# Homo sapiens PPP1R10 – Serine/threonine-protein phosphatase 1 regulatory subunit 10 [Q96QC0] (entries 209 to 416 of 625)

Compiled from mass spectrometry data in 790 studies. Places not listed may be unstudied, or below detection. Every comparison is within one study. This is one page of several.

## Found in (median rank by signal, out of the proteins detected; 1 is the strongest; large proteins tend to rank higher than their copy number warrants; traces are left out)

• DAOY cells  #2200 of 5900 (2 studies, 2000 to 2500)
• colon organoids  #2500 of 7500 (1 study)
• NCI-H1975 cells  #2200 of 5500 (2 studies, 2000 to 2300)
• A549 cells  #2400 of 6700 (22 studies, middle half 1600 to 3100)
• SIG-M5 cells  #2200 of 5800 (1 study)
• OPM-2 cells  #2600 of 8100 (1 study)
• colorectal cancer organoids  #2300 of 6300 (2 studies, 2200 to 2500)
• iPSC-derived astrocytes (Homo sapiens with JC polyomavirus)  #2500 of 7600 (1 study)
• SD-1 cells  #2200 of 5700 (1 study)
• AsPC-1 cells  #2200 of 5300 (2 studies, 1700 to 2600)
• Huh7 cells  #2500 of 7400 (9 studies, middle half 2300 to 3200)
• SW480 cells  #2500 of 6900 (7 studies, 1100 to 4300)
• K562 cells  #2300 of 6100 (21 studies, middle half 1400 to 2600)
• Calu-3 cells (Homo sapiens with Severe acute respiratory syndrome coronavirus 2)  #2600 of 7400 (3 studies, 2500 to 3800)
• HFFF-TERT fibroblasts (Homo sapiens with human cytomegalovirus)  #2300 of 5800 (1 study)
• 22Rv1 cells  #2200 of 5200 (7 studies, 1400 to 2700)
• KG-1a cells  #2300 of 6000 (1 study)
• prostate cancer cells  #2800 of 8400 (2 studies, 2700 to 2900)
• SKM-1 cells  #2300 of 6000 (1 study)
• PSN1 cells  #2800 of 8900 (1 study)
• PEO1 cells  #2400 of 6300 (1 study)
• Huh1 cells  #2300 of 5900 (2 studies, 1600 to 3100)
• HUVEC  #2600 of 7500 (4 studies, 2100 to 3600)
• PC-3 cells  #2300 of 5800 (10 studies, middle half 2000 to 2500)
• pericytes  #2500 of 6500 (1 study)
• MCF10A cells  #2500 of 6800 (6 studies, 1700 to 3200)
• iPSC-derived cardioids  #2100 of 4600 (1 study)
• T2 cells  #2100 of 4700 (1 study)
• PL-21 cells  #2300 of 5700 (1 study)
• NBL-S cells  #1900 of 3900 (1 study)
• PLB-985 cells  #2400 of 5900 (1 study)
• prostate tumor orthograft (Homo sapiens with Mus musculus)  #1700 of 3000 (1 study)
• SK-N-SH cells (Homo sapiens with Severe acute respiratory syndrome coronavirus 2)  #2100 of 4600 (1 study)
• cerebral organoids  #2500 of 6800 (5 studies, 2100 to 3800)
• astrocytes  #2300 of 5600 (1 study)
• liver sinusoidal endothelial cells  #2600 of 6800 (1 study)
• HEK293T cells (Homo sapiens with Severe acute respiratory syndrome coronavirus 2)  #2200 of 5200 (1 study)
• mammary epithelial and breast cancer cell lines  #2000 of 4300 (1 study)
• HCT-15 cells  #2400 of 5900 (2 studies, 2300 to 2500)
• SEM cells  #2800 of 8100 (1 study)
• MDA-MB-231-LM2 cells  #2300 of 5600 (1 study)
• podocytes  #1500 of 2400 (1 study)
• OVCAR-8 cells  #2500 of 6300 (2 studies, 1400 to 3500)
• pancreatic cancer cells  #2500 of 6300 (3 studies, 1500 to 3200)
• SK-MEL-2 cells  #2500 of 6600 (1 study)
• A375 cells  #2400 of 6000 (13 studies, middle half 2100 to 2900)
• SUM159PT cells  #2400 of 5600 (5 studies, 520 to 3800)
• A549 cells (Homo sapiens with Influenza A virus)  #2700 of 7100 (4 studies, 1600 to 3400)
• pluripotent stem cell-derived neurons  #2000 of 4100 (1 study)
• glioblastoma stem cells  #1700 of 2900 (2 studies, 1200 to 2300)
• ML-2 cells  #2400 of 5800 (1 study)
• OECM-1 cells  #2600 of 6700 (1 study)
• DLD-1 cells  #2200 of 4600 (7 studies, 1100 to 3200)
• OE33 cells  #2400 of 5500 (1 study)
• MM.1S cells  #2400 of 5600 (8 studies, middle half 2200 to 2900)
• Kasumi-1 cells  #2200 of 4500 (3 studies, 1500 to 2200)
• induced pluripotent stem cells  #2800 of 7500 (16 studies, middle half 2100 to 3100)
• HT-1080 cells  #2500 of 6200 (4 studies, 1600 to 2700)
• telencephalic organoids  #2500 of 5900 (1 study)
• Caco-2 cells (Homo sapiens with Severe acute respiratory syndrome coronavirus 2)  #2300 of 5100 (4 studies, 1700 to 3000)
• HL-60 cells  #2400 of 5500 (4 studies, 1400 to 3100)
• PeTa cells  #2000 of 3700 (1 study)
• MDA-MB-231 cells  #2400 of 5300 (26 studies, middle half 2000 to 2800)
• U-87 MG cells  #2900 of 7900 (2 studies, 2800 to 3000)
• tumor  #2600 of 6200 (1 study)
• KM12L4a cells  #2500 of 5600 (1 study)
• Caco-2 cells  #2400 of 5200 (5 studies, 510 to 3500)
• iPS cells  #2200 of 4300 (3 studies, 1700 to 2800)
• RPMI-8226 cells  #2600 of 6200 (2 studies, 1900 to 3300)
• pleura  #2500 of 5500 (1 study)
• MIA PaCa-2 cells  #2600 of 6100 (8 studies, middle half 1800 to 2800)
• MO3.13 cells  #1600 of 2400 (2 studies, 1100 to 2200)
• naive pluripotent stem cells  #2200 of 4300 (1 study)
• ACH-3P cells  #1700 of 2600 (1 study)
• PNT1A cells  #2400 of 5300 (1 study)
• melanoma  #2900 of 7400 (2 studies, 2400 to 3400)
• NB4 cells  #2600 of 6000 (1 study)
• Hs 578T cells  #2600 of 5600 (2 studies, 2100 to 3000)
• hTERT RPE-1 cells  #3000 of 7800 (2 studies, 1400 to 4700)
• iPSC-derived dopaminergic neurons  #3200 of 8800 (1 study)
• articular chondrocytes  #2900 of 7200 (1 study)
• lentoid bodies  #3200 of 8700 (1 study)
• peripheral blood AML blasts  #2600 of 5500 (1 study)
• leukemic stem/progenitor cells  #3000 of 7800 (1 study)
• Calu-3 cells  #3000 of 7400 (2 studies, 2200 to 3700)
• A549 cells (Homo sapiens with Influenza B virus)  #2500 of 5300 (1 study)
• iPSC-derived myoblasts  #2600 of 5700 (1 study)
• mobilized peripheral blood CD34+ cells  #3200 of 8300 (1 study)
• DU145 cells  #2700 of 6200 (2 studies, 2500 to 3000)
• BeWo b30 cells  #2200 of 4000 (1 study)
• skin fibroblasts  #2700 of 5700 (3 studies, 1600 to 4900)
• myotubes  #2500 of 4800 (1 study)
• ABC-1 cells  #2000 of 3300 (1 study)
• KM12 cells  #2600 of 5500 (2 studies, 2600 to 2700)
• retinal pigment epithelium  #3000 of 7100 (1 study)
• BE(2)-C cells  #3100 of 7400 (1 study)
• LUHMES cells  #2400 of 4700 (2 studies, 2400 to 2500)
• induced hepatocytes  #2700 of 5900 (1 study)
• MDA-MB-468 cells  #2800 of 6200 (4 studies, 1600 to 3000)
• OMM2.3 cells  #2000 of 3300 (1 study)
• peripheral blood mononuclear cells  #2800 of 5900 (3 studies, 2200 to 2800)
• SCaBER cells  #2700 of 5400 (1 study)
• HFF-1 cells  #2700 of 5400 (3 studies, 2200 to 3300)
• colon goblet cells  #3000 of 6800 (1 study)
• peripheral blood leukocytes  #2300 of 4100 (1 study)
• stem cell-derived islets  #2500 of 4700 (1 study)
• esophagus  #2800 of 6000 (1 study)
• lung  #3600 of 9800 (2 studies, 2800 to 4400)
• THP-1 cells (Homo sapiens with Semliki Forest virus)  #2600 of 4900 (1 study)
• cancer-associated fibroblasts  #3000 of 6700 (2 studies, 2500 to 3500)
• HD-MB03 cells  #2400 of 4300 (2 studies)
• low-grade serous ovarian carcinoma cell lines  #2700 of 5500 (1 study)
• MDA-MB-415 cells  #2300 of 4000 (1 study)
• medulloblastoma  #3200 of 7700 (2 studies, 3000 to 3400)
• QBI-293 cells  #3100 of 7000 (1 study)
• NCI-H292 cells  #2900 of 6000 (1 study)
• iPSC-derived cardiac cells  #3100 of 6800 (1 study)
• stem cell-derived cerebral organoids  #2800 of 5600 (1 study)
• HepG2 cells  #3100 of 6700 (17 studies, middle half 2300 to 3600)
• BJ-5ta cells  #3000 of 6400 (1 study)
• LPS141 cells  #3000 of 6600 (1 study)
• A2780 cells  #2900 of 6100 (4 studies, 1500 to 3300)
• SK-BR-3 cells  #2800 of 5700 (2 studies, 2300 to 3300)
• A673 cells  #2900 of 5900 (2 studies, 2000 to 3800)
• intestinal organoid monolayers (Homo sapiens with microbial community)  #3000 of 6300 (1 study)
• LS1034 cells  #3400 of 7900 (1 study)
• MelJuSo cells  #3100 of 6700 (1 study)
• head and neck squamous cell carcinoma tumor  #3600 of 9200 (1 study)
• UM-UC-3 cells  #2700 of 5200 (1 study)
• induced neurons  #3300 of 7600 (3 studies, 1300 to 4500)
• medulloblastoma tumor  #3500 of 8300 (1 study)
• RH36 cells  #2500 of 4300 (1 study)
• Expi293F cells  #2200 of 3400 (1 study)
• H4 neuroglioma cells  #2200 of 3500 (1 study)
• brain endothelial cells  #3500 of 8500 (1 study)
• WM239A cells  #3200 of 7200 (1 study)
• EA.hy926 cells  #3400 of 7900 (2 studies, 3000 to 3900)
• MUTZ-3 cells  #2500 of 4200 (1 study)
• iPSC-derived macrophages  #3700 of 9100 (1 study)
• pancreatic tumor  #3500 of 8200 (2 studies, 3200 to 3800)
• LX-2 cells  #3300 of 7300 (2 studies, 2900 to 3700)
• A431/CCKBR cells  #2300 of 3500 (1 study)
• GAMG cells  #3200 of 7000 (2 studies, 2600 to 3800)
• imBMEP-A cells  #2300 of 3500 (1 study)
• iPSC-derived podocytes  #2300 of 3400 (1 study)
• U251 cells  #3200 of 6600 (2 studies, 2600 to 3700)
• CHME3 cells  #2400 of 3800 (1 study)
• iPSC-derived cardiomyocytes  #3100 of 6400 (4 studies, 2300 to 4100)
• CD3+ T cells  #2200 of 3100 (1 study)
• dermal microvascular endothelial cells  #3200 of 6700 (2 studies, 2900 to 3400)
• kidney endothelial cells  #3600 of 8500 (1 study)
• prostate cancer organoids  #3300 of 7100 (1 study)
• monocytes  #2400 of 3900 (1 study)
• KM12SM cells  #3200 of 6700 (1 study)
• SCC-25 cells  #2300 of 3300 (1 study)
• MFM223 and MDA-MB-231 cells  #3300 of 6900 (1 study)
• THP-1 macrophages  #2900 of 5200 (6 studies, 1100 to 3100)
• limbal epithelial stem cells  #2500 of 4100 (1 study)
• kidney organoids  #2300 of 3500 (1 study)
• HUVEC-CS cells  #3100 of 5900 (1 study)
• dermal lymphatic endothelial cells  #2700 of 4600 (1 study)
• KMS-34 cells  #2700 of 4700 (1 study)
• H460 cells  #3200 of 6500 (1 study)
• C-28/I2 cells  #2500 of 3800 (1 study)
• HSMM-C3 cells  #2600 of 4100 (1 study)
• MRC-5 cells  #2800 of 4700 (2 studies, 2100 to 3400)
• lung endothelial cells  #3700 of 8500 (1 study)
• KM12C cells  #3300 of 6800 (1 study)
• AML cells  #3100 of 5800 (4 studies, 2600 to 3300)
• pancreatic islets  #2600 of 4100 (2 studies, 2100 to 3100)
• A375R cells  #3100 of 5600 (1 study)
• aortic endothelial cells  #3800 of 8600 (1 study)
• kidney tubulointerstitium  #3400 of 6800 (1 study)
• breast  #3100 of 5900 (1 study)
• CD4+CCR6+ T cells  #2900 of 5000 (1 study)
• AC16 cells  #3300 of 6500 (2 studies, 3100 to 3500)
• breast tumor  #3100 of 5700 (2 studies, 2700 to 3500)
• HCC1937 cells  #2700 of 4100 (1 study)
• T cells  #2900 of 4600 (4 studies, 2600 to 3200)
• coronary artery smooth muscle cells  #2700 of 4000 (1 study)
• metastatic pancreatic ductal adenocarcinoma tumor  #3500 of 7000 (1 study)
• lung tumor  #3500 of 6800 (2 studies, 3100 to 3900)
• monocyte-derived macrophages  #3400 of 6200 (2 studies, 3300 to 3400)
• MEG-01 cells  #3600 of 7300 (2 studies)
• SW1463 cells  #4000 of 8600 (1 study)
• SK-OV-3 cells  #2800 of 4400 (2 studies, 2500 to 3200)
• transplanted colon organoids  #3500 of 6700 (1 study)
• MRC-5 cells (Homo sapiens with Simian adenovirus Y25 with Severe acute respiratory syndrome coronavirus 2)  #3300 of 5900 (1 study)
• AGS cells  #3100 of 5300 (3 studies, 3000 to 3200)
• EGI-1 cells  #3300 of 5800 (1 study)
• SK-N-BE(2)-C cells  #3000 of 4700 (1 study)
• pluripotent stem cells  #3300 of 5600 (1 study)
• pancreatic neuroendocrine neoplasm  #3700 of 7000 (1 study)
• cultured adipocytes  #3400 of 6000 (1 study)
• OKF6/TERT1 cells  #2800 of 4100 (1 study)
• liver endothelial cells  #4000 of 8400 (1 study)
• SK-MEL-239 cells  #3000 of 4700 (1 study)
• kidney cortex  #3500 of 6200 (1 study)
• blood neutrophils  #3200 of 5000 (1 study)
• MD55A3 cells  #3900 of 7700 (1 study)
• cortical organoids  #3400 of 5500 (2 studies, 3000 to 3700)
• skin tumor  #3700 of 6500 (1 study)
• cardiac endothelial cells  #4200 of 8400 (1 study)
• umbilical vein endothelial cells  #3500 of 5900 (3 studies, 2300 to 3600)
• colorectal tumor  #4100 of 8000 (2 studies)
• tonsil  #3200 of 5000 (1 study)
• RCC4 cells  #3700 of 6300 (1 study)
• blood outgrowth endothelial cells  #4200 of 8300 (1 study)